## Homo sapiens IDH2 – Isocitrate dehydrogenase [NADP], mitochondrial [P48735] (entries 1 to 273 of 1369)

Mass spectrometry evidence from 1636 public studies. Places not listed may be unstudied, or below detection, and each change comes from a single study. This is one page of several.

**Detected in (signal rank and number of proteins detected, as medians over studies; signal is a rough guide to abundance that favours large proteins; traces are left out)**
occipital artery	no. 16 of 4200 (1 study)
left ventricle	no. 18 of 5000 (5 studies, 14 to 110)
right ventricle myocardium	no. 14 of 2600 (1 study)
NCI-H929 cells	no. 29 of 8500 (1 study)
kidney tubulointerstitium	no. 29 of 6800 (1 study)
soleus muscle	no. 26 of 4700 (2 studies, 25 to 26)
heart left ventricle	no. 23 of 3100 (5 studies, 18 to 41)
VCaP cells	no. 35 of 6300 (2 studies, 26 to 44)
prostate cancer organoids	no. 42 of 7100 (1 study)
NCI-H660 cells	no. 49 of 9500 (1 study)
left ventricle myocardium	no. 27 of 2700 (3 studies, 17 to 85)
interventricular septum	no. 40 of 5400 (1 study)
bone marrow plasma cells	no. 40 of 4900 (2 studies, 13 to 67)
KARPAS-45 cells	no. 34 of 3400 (1 study)
ALL-SIL cells	no. 36 of 3300 (1 study)
temporal artery	no. 41 of 4200 (1 study)
MKL-1 cells (Homo sapiens with Merkel cell polyomavirus)	no. 41 of 3900 (1 study)
KM12SM cells	no. 56 of 6700 (1 study)
differentiated neurons	no. 39 of 3200 (1 study)
left atrium	no. 53 of 5300 (1 study)
cardiac organoids	no. 53 of 5200 (2 studies, 46 to 60)
kidney cortex	no. 42 of 3100 (3 studies, 21 to 360)
WaGa cells (Homo sapiens with Merkel cell polyomavirus)	no. 52 of 4200 (1 study)
type 1 skeletal muscle fibers	no. 35 of 1900 (1 study)
peripheral blood AML blasts	no. 61 of 5500 (1 study)
peripheral blood leukocytes	no. 53 of 4100 (1 study)
PeTa cells	no. 52 of 3700 (1 study)
myocardium	no. 46 of 2800 (1 study)
stem cell-derived cardiomyocyte aggregates	no. 55 of 4000 (1 study)
induced hepatocytes	no. 69 of 5900 (1 study)
hepatocyte spheroids	no. 51 of 3200 (3 studies, 51 to 88)
bone marrow reticulocytes	no. 38 of 1700 (1 study)
peripheral blood leukemia cells	no. 69 of 5600 (3 studies, 66 to 82)
iPSC-derived cardiomyocytes	no. 62 of 4600 (8 studies, middle half 38 to 370)
diffuse intrinsic pontine glioma cells	no. 48 of 2600 (1 study)
iPSC-derived microglia	no. 66 of 4800 (4 studies, 26 to 160)
iPSC-derived macrophages	no. 65 of 4500 (4 studies, 38 to 93)
liver spheroids	no. 59 of 3700 (2 studies, 24 to 94)
T47D cells	no. 64 of 4300 (8 studies, middle half 46 to 84)
right atrium	no. 72 of 5200 (2 studies, 60 to 83)
cardiac microtissue	no. 57 of 3300 (1 study)
acute myeloid leukemia cells	no. 67 of 4300 (1 study)
kidney	no. 55 of 2700 (10 studies, middle half 28 to 74)
BT-20 cells	no. 84 of 6000 (2 studies, 68 to 99)
heart	no. 52 of 2400 (6 studies, 31 to 92)
CD34+ hematopoietic stem/progenitor cells	no. 91 of 7000 (1 study)
ME-1 cells	no. 83 of 5800 (1 study)
type 2 skeletal muscle fibers	no. 48 of 1900 (1 study)
THP-1 macrophages (Homo sapiens with Vaccinia virus)	no. 95 of 7200 (1 study)
LS180 cells	no. 120 of 11000 (1 study)
proximal tubular epithelial cells	no. 92 of 6400 (1 study)
COR-L24 cells	no. 110 of 8500 (1 study)
skeletal muscle fibers	no. 57 of 2200 (7 studies, 41 to 150)
intestinal organoid monolayers (Homo sapiens with microbial community)	no. 98 of 6300 (1 study)
ML-2 cells	no. 94 of 5800 (1 study)
liver metastasis	no. 100 of 7000 (1 study)
KM12C cells	no. 100 of 6800 (1 study)
TEX cells	no. 100 of 6800 (1 study)
thymus	no. 71 of 3100 (1 study)
PEER cells	no. 76 of 3400 (1 study)
RC-K8 cells	no. 120 of 7800 (1 study)
SW1463 cells	no. 120 of 8600 (1 study)
AML blasts	no. 100 of 5800 (2 studies, 87 to 120)
bone marrow leukemic blasts	no. 63 of 2200 (1 study)
JJN-3 cells	no. 120 of 8400 (1 study)
EOL-1 cells	no. 100 of 5900 (1 study)
stem cell-derived islets	no. 94 of 4700 (1 study)
differentiated neural progenitor cells	no. 110 of 5900 (1 study)
colorectal cancer organoids	no. 95 of 4600 (4 studies, 35 to 190)
pancreas	no. 84 of 3600 (6 studies, 27 to 1300)
HPB-ALL cells	no. 80 of 3200 (1 study)
skeletal muscle	no. 66 of 2100 (17 studies, middle half 56 to 75)
tubulointerstitium	no. 52 of 1300 (1 study)
BT-474 cells	no. 110 of 5800 (4 studies, 33 to 260)
retinal pigment epithelium	no. 120 of 7100 (1 study)
CD4+ CAR-T cells	no. 100 of 5100 (1 study)
LGG275 astrocytoma cells	no. 110 of 5300 (1 study)
left atrial appendage	no. 70 of 2200 (1 study)
MOLT-16 cells	no. 87 of 3400 (1 study)
Hep3B2.1-7 cells	no. 120 of 6600 (1 study)
CD34+ bone marrow cells	no. 97 of 4100 (1 study)
liver	no. 100 of 4700 (21 studies, middle half 79 to 130)
bone marrow	no. 95 of 3800 (2 studies, 51 to 140)
medulloblastoma	no. 130 of 7700 (2 studies, 130 to 140)
AML cells	no. 120 of 6000 (3 studies, 90 to 300)
medulloblastoma tumor	no. 140 of 8300 (1 study)
premotor cortex	no. 94 of 3700 (1 study)
muscle-tendon tissue	no. 85 of 3000 (1 study)
THP-1 cells (Homo sapiens with Semliki Forest virus)	no. 110 of 4900 (1 study)
MOLT-4 cells	no. 120 of 5600 (2 studies, 110 to 130)
TT cells	no. 140 of 8100 (1 study)
HCC1937 cells	no. 100 of 4100 (1 study)
macrophages	no. 96 of 3600 (2 studies, 28 to 160)
enteroids	no. 130 of 6300 (1 study)
blood platelets	no. 82 of 2600 (4 studies, 51 to 120)
right atrial appendage	no. 100 of 3900 (1 study)
CD4+CCR6+ T cells	no. 120 of 5000 (1 study)
low-density neutrophils	no. 93 of 3200 (1 study)
hepatocytes	no. 98 of 3500 (7 studies, 51 to 150)
Kasumi-1 cells	no. 110 of 4500 (3 studies, 35 to 200)
monocytes (Homo sapiens with Zika virus)	no. 90 of 2800 (1 study)
iPSC-derived neural cells	no. 150 of 8300 (1 study)
pluripotent stem cell-derived neurons	no. 110 of 4100 (1 study)
RS4;11 cells	no. 130 of 5800 (1 study)
GSC456 glioblastoma stem cells	no. 140 of 7000 (1 study)
metastatic pancreatic ductal adenocarcinoma tumor	no. 140 of 7000 (1 study)
ReN-derived astrocytes	no. 83 of 2300 (1 study)
LOUCY cells	no. 100 of 3600 (1 study)
MM.1S cells	no. 130 of 5600 (8 studies, middle half 110 to 150)
DKFZ-BT66 cells	no. 130 of 5700 (1 study)
CD8+ T cell clones	no. 95 of 2800 (1 study)
Huh7 cells (Homo sapiens with MERS coronavirus)	no. 150 of 6900 (1 study)
SU-DIPGXIII cells	no. 94 of 2600 (1 study)
olfactory bulb	no. 100 of 3000 (2 studies, 63 to 140)
SEM cells	no. 170 of 8100 (1 study)
lentoid bodies	no. 170 of 8700 (1 study)
primary hepatocytes	no. 130 of 4900 (3 studies, 65 to 170)
perirhinal cortex	no. 130 of 4900 (1 study)
entorhinal cortex	no. 130 of 4800 (1 study)
T-ALL cells	no. 130 of 4800 (2 studies, 84 to 180)
ovarian tumor	no. 160 of 7300 (3 studies, 120 to 180)
Merkel cell carcinoma xenograft tumor (Homo sapiens with Mus musculus)	no. 200 of 11000 (1 study)
placental villi (Homo sapiens with Zika virus)	no. 110 of 3200 (1 study)
memory T cells	no. 140 of 5500 (1 study)
hippocampal graft (Homo sapiens with Mus musculus)	no. 170 of 7600 (1 study)
mobilized peripheral blood CD34+ cells	no. 180 of 8300 (1 study)
neural stem cells	no. 180 of 8400 (2 studies, 100 to 260)
cortical organoids	no. 140 of 4800 (5 studies, 95 to 320)
Jurkat cells	no. 140 of 5000 (20 studies, middle half 84 to 260)
platelets	no. 110 of 3100 (7 studies, 56 to 170)
glioblastoma tumor	no. 110 of 3100 (1 study)
choroid plexus organoids	no. 160 of 6300 (1 study)
HSB-2 cells	no. 120 of 3300 (1 study)
skin-derived mast cells	no. 130 of 4100 (1 study)
ileum	no. 120 of 3500 (1 study)
ovarian carcinoma	no. 140 of 4400 (1 study)
kidney tubules	no. 150 of 5000 (1 study)
cervical squamous cell carcinoma cells	no. 170 of 6300 (1 study)
patient-derived tumoroids	no. 170 of 6600 (1 study)
dorsolateral prefrontal cortex	no. 110 of 2800 (1 study)
placental villi	no. 120 of 3200 (1 study)
exocrine pancreas	no. 160 of 5800 (2 studies, 63 to 260)
iPSC-derived midbrain dopaminergic neurons	no. 180 of 6800 (2 studies)
LNCaP cells	no. 150 of 5000 (8 studies, middle half 130 to 240)
leukemic stem/progenitor cells	no. 190 of 7800 (1 study)
iPSC-derived cardiac cells	no. 180 of 6800 (1 study)
KYSE-270 cells	no. 200 of 8300 (1 study)
Huh7 cells (Homo sapiens with SARS coronavirus)	no. 180 of 6500 (1 study)
MV4-11 cells	no. 180 of 6300 (6 studies, 96 to 250)
iPSC-derived dopaminergic neurons	no. 210 of 8800 (1 study)
NALM-6 cells	no. 200 of 8100 (1 study)
colon organoids	no. 130 of 3300 (3 studies, 110 to 160)
P12-ICHIKAWA cells	no. 130 of 3300 (1 study)
amygdala	no. 94 of 1700 (1 study)
gastric tumor tissue immune cells	no. 92 of 1600 (1 study)
transplanted colon organoids	no. 160 of 4700 (1 study)
CCRF-CEM cells	no. 140 of 3600 (1 study)
NBL-S cells	no. 140 of 3900 (1 study)
vertebra bone marrow	no. 170 of 5400 (1 study)
pelvis	no. 170 of 5400 (1 study)
cerebral cortex	no. 160 of 4600 (6 studies, 96 to 480)
brain	no. 160 of 4300 (6 studies, 110 to 240)
CA1 region of hippocampus	no. 180 of 5300 (1 study)
frontal cortex	no. 140 of 3500 (6 studies, 79 to 230)
intestinal epithelial cell monolayers	no. 180 of 5500 (1 study)
colon submucosa/wall	no. 130 of 3000 (1 study)
KBM-7 cells	no. 210 of 7500 (1 study)
exocrine pancreas parenchyma	no. 120 of 2500 (1 study)
colon mucosa	no. 150 of 3700 (4 studies, 120 to 200)
colon	no. 160 of 4300 (9 studies, middle half 120 to 220)
craniopharyngioma	no. 150 of 3600 (1 study)
THP-1 cells	no. 170 of 4400 (19 studies, middle half 150 to 210)
JeKo-1 cells	no. 190 of 5500 (1 study)
amniotic fluid cells	no. 130 of 2700 (1 study)
telencephalic organoids	no. 200 of 5900 (1 study)
tumor	no. 200 of 6200 (1 study)
middle temporal gyrus	no. 150 of 3200 (1 study)
cerebral organoids	no. 190 of 5400 (9 studies, middle half 120 to 270)
valve interstitial cells	no. 230 of 7600 (1 study)
air-liquid interface bronchial epithelial cultures (Homo sapiens with Rhinovirus C)	no. 120 of 1900 (1 study)
SUP-T1 cells	no. 140 of 2700 (2 studies, 120 to 150)
SK-N-BE(2) cells	no. 210 of 6600 (2 studies, 160 to 270)
neural progenitor cells	no. 200 of 5700 (5 studies, 88 to 220)
hippocampus	no. 170 of 4100 (4 studies, 140 to 190)
iPSC-derived myoblasts	no. 200 of 5700 (1 study)
PL-21 cells	no. 200 of 5700 (1 study)
THP-1 cells (Homo sapiens with Mycobacterium marinum)	no. 150 of 3100 (1 study)
astrocytes (Homo sapiens with Human immunodeficiency virus 1 with Severe acute respiratory syndrome coronavirus 2)	no. 200 of 5600 (1 study)
microglia	no. 230 of 7200 (1 study)
sensorimotor cortex	no. 150 of 3200 (1 study)
pancreatic β-like cell spheroids	no. 130 of 2400 (1 study)
prostate tumor xenograft	no. 110 of 1500 (1 study)
neural stem cell spheroids	no. 140 of 2600 (1 study)
monocyte-derived macrophages	no. 160 of 3400 (11 studies, middle half 150 to 240)
MCF7 cells	no. 180 of 4100 (38 studies, middle half 110 to 250)
low-grade serous ovarian carcinoma cell lines	no. 210 of 5500 (1 study)
double-positive cells	no. 210 of 5800 (1 study)
HepaRG cells	no. 130 of 2200 (3 studies, 110 to 200)
naive T cells	no. 210 of 5400 (1 study)
prostate cancer cells	no. 240 of 7100 (3 studies, 200 to 430)
SK-N-BE(2) cells (Homo sapiens with Human alphaherpesvirus 3)	no. 210 of 5600 (1 study)
induced regulatory T cells	no. 170 of 3500 (1 study)
chorionic villi	no. 97 of 1100 (2 studies, 42 to 150)
ileal surface epithelium	no. 94 of 1100 (1 study)
induced neurons	no. 220 of 5900 (5 studies, 150 to 400)
THP-1 macrophages	no. 160 of 3200 (11 studies, middle half 140 to 210)
parietal cortex	no. 180 of 3700 (1 study)
neurons	no. 220 of 5800 (1 study)
pancreatic duct-like organoids	no. 210 of 5200 (2 studies, 140 to 290)
OCI-AML2 cells	no. 210 of 5200 (2 studies, 170 to 260)
podocytes	no. 160 of 2700 (2 studies, 140 to 170)
metastatic tumor	no. 140 of 2100 (1 study)
cortical neurons	no. 140 of 2200 (1 study)
LS174T cells	no. 210 of 4700 (2 studies, 96 to 320)
tumor-associated macrophages	no. 210 of 4700 (2 studies, 200 to 220)
OCI cells	no. 160 of 2900 (1 study)
Ewing sarcoma xenograft tumors (Homo sapiens with Mus musculus)	no. 230 of 5600 (1 study)
pancreatic tumor	no. 220 of 5100 (4 studies, 190 to 420)
pelvis bone marrow	no. 230 of 5500 (1 study)
gastric tumor tissue	no. 120 of 1500 (1 study)
SH-SY5Y cells	no. 260 of 7100 (16 studies, middle half 210 to 360)
temporal lobe	no. 190 of 3800 (1 study)
RH36 cells	no. 200 of 4300 (1 study)
SK-N-SH cells	no. 180 of 3300 (1 study)
bone marrow-derived mesenchymal stromal cells	no. 81 of 650 (1 study)
monocytes	no. 170 of 2900 (4 studies, 63 to 280)
ascending colon	no. 150 of 2300 (1 study)
iPSC-derived endothelial cells	no. 260 of 6700 (1 study)
monocyte-derived dendritic cells	no. 150 of 2100 (1 study)
breast tumor	no. 180 of 3200 (9 studies, middle half 100 to 240)
activated CD4+ T cells	no. 190 of 3400 (1 study)
occipital cortex	no. 200 of 3800 (1 study)
iPSC-derived neurons	no. 270 of 6800 (6 studies, 57 to 920)
NB4 cells	no. 230 of 4900 (2 studies, 180 to 280)
peripheral blood mononuclear cells	no. 250 of 5900 (5 studies, 150 to 620)
MDA-MB-415 cells	no. 210 of 4000 (1 study)
vertebra	no. 250 of 5700 (1 study)
colon goblet cells	no. 270 of 6800 (1 study)
iPSC-derived cardioids	no. 220 of 4600 (1 study)
A-498 cells	no. 240 of 5300 (2 studies, 170 to 310)
white matter	no. 150 of 2000 (6 studies, 93 to 370)
astrocytes (Homo sapiens with Severe acute respiratory syndrome coronavirus 2)	no. 250 of 5600 (1 study)
colorectal tumor	no. 210 of 4000 (5 studies, 84 to 300)
patient-derived glioblastoma cells	no. 210 of 4100 (1 study)
midbrain organoids	no. 220 of 4400 (2 studies, 220 to 230)
high-grade glioma	no. 200 of 3500 (2 studies, 190 to 200)
iPSC-derived cortical neurons	no. 250 of 5500 (2 studies, 230 to 270)
Burkitt lymphoma tumor	no. 240 of 4900 (1 study)
C3A cells	no. 200 of 3400 (1 study)
SKM-1 cells	no. 260 of 6000 (1 study)
OCI-Ly1 cells	no. 300 of 7900 (1 study)
adipocytes	no. 210 of 3700 (2 studies, 160 to 270)
KM12L4a cells	no. 260 of 5600 (1 study)
MM6 cells	no. 270 of 5900 (1 study)
HepG2 cells	no. 260 of 5800 (21 studies, middle half 210 to 410)
CD3+ T cells	no. 190 of 3100 (1 study)
iPSC-derived podocytes	no. 200 of 3400 (1 study)
Mono-Mac-6 cells	no. 270 of 6000 (1 study)
temporal cortex	no. 240 of 4800 (2 studies, 230 to 260)
kidney organoids	no. 220 of 3800 (2 studies, 140 to 300)
MAST109 cells	no. 330 of 8700 (1 study)
cerebellum	no. 220 of 3700 (5 studies, 190 to 280)
Huh7 cells	no. 290 of 6900 (13 studies, middle half 200 to 400)
substantia nigra	no. 200 of 3200 (4 studies, 79 to 350)
Huh7 cells (Homo sapiens with Severe acute respiratory syndrome coronavirus 2)	no. 270 of 5900 (2 studies, 180 to 360)
umbilical cord blood	no. 170 of 2200 (1 study)
medulla oblongata	no. 190 of 2900 (1 study)
vertebral bone	no. 68 of 360 (1 study)
honeycomb cyst airway	no. 220 of 3500 (1 study)
placenta	no. 140 of 1600 (3 studies, 71 to 260)
intervertebral disc (Homo sapiens with Mycobacterium tuberculosis)	no. 140 of 1400 (1 study)
glioblastoma	no. 220 of 3400 (8 studies, middle half 180 to 310)
conventional CD4+ T cells	no. 200 of 3000 (1 study)